## Interaction partners of FLAG-tagged UBE2H in human HEK293 cells versus mock pull-down

UBE2H is the dedicated E2 ubiquitin-conjugating enzyme of the CTLH E3 ligase, the human counterpart of the yeast GID complex. Human HEK293 cells expressing 3xFLAG-tagged wild-type UBE2H were lysed and subjected to anti-FLAG immunoprecipitation, and the co-purifying proteins were compared with those from mock anti-FLAG pull-downs without the tagged bait.

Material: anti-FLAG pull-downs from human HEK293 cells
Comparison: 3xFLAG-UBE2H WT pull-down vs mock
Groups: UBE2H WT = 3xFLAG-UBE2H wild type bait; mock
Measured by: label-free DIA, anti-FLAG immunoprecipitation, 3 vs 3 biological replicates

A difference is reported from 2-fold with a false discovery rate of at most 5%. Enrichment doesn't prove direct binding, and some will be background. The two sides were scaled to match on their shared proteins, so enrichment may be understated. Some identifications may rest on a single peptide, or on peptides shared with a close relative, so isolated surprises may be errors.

Of 1797 proteins tested, 24 were enriched.

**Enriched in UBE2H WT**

| Symbol | Factor |
| --- | --- |
| WDR26 | 170× |
| MAEA | 170× |
| RANBP9 | 150× |
| ARMC8 | 140× |
| RANBP10 | 120× |
| RMND5A | 85× |
| MKLN1 | 43× |
| YPEL5 | 40× |
| GID8 | 32× |
| UBE2H | 22× |
| NDUFS3 | 10× |
| RMND5B | 8.6× |
| NDUFS2 | 6.8× |
| VWA8 | 5.6× |
| PIP4K2A | 5.4× |
| PIP4K2B | 4.3× |
| TARS2 | 3.6× |

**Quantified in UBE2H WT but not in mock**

| Gene | Replicates detected |
| --- | --- |
| HTRA2 | 3/3 |
| ZMYND19 | 3/3 |
| TCEAL9 | 3/3 |
| PIP4K2C | 3/3 |
| PIP5K1A | 3/3 |
| NDUFAF4 | 3/3 |
| NATD1 | 3/3 |

Nearly every core CTLH subunit is strongly enriched with the wild-type E2, including the scaffold RANBP9/RANBP10, the RING proteins MAEA and RMND5A, and WDR26, ARMC8, MKLN1, YPEL5 and GID8. Several phosphoinositide kinases (PIP4K2A, PIP4K2B, PIP4K2C and PIP5K1A) and a few mitochondrial proteins also co-purify, and could be substrates or indirect associates of the complex rather than direct E2 binders.